Title: rpb-3 (RPOLD domain-containing protein), Caenorhabditis elegans

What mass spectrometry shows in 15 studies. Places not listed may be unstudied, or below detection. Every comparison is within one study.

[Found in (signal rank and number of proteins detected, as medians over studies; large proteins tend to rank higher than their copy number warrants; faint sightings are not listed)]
- young adult; no. 1700 of 4900 (1 study)
- embryo; no. 1100 of 1900 (1 study)
- gonad; no. 1300 of 2500 (1 study)
- whole animal; no. 2700 of 5200 (2 studies, 2600 to 2900)
- whole body; no. 2800 of 5100 (3 studies, 2500 to 3100)
- larva; no. 2300 of 3300 (1 study)
- whole organism; no. 2500 of 4000 (4 studies, 2100 to 2700)

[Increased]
- insoluble protein aggregates from Caenorhabditis elegans; day 6 vs day 0, wild type: 1.9× (n=3)
- insoluble fraction of lysate from non-synchronized hsp-17 deletion Caenorhabditis elegans heated at 37 °C; added Sip1 vs no added chaperone: 11× (n=4)
- whole 4-day-old adult Caenorhabditis elegans EG1285 unc-47p::GFP GABAergic reporter worms; 200 µg/mL silica nanoparticles vs water mock control: 1.6× (n=6)

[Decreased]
- soluble fraction of lysate from non-synchronized hsp-17 deletion Caenorhabditis elegans heated at 37 °C; added Sip1 vs no added chaperone: 1.9× (n=4)

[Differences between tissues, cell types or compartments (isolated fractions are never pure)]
- Caenorhabditis elegans; gonad vs intestine, tissue pooled from five worms: 7.3× higher (n=4)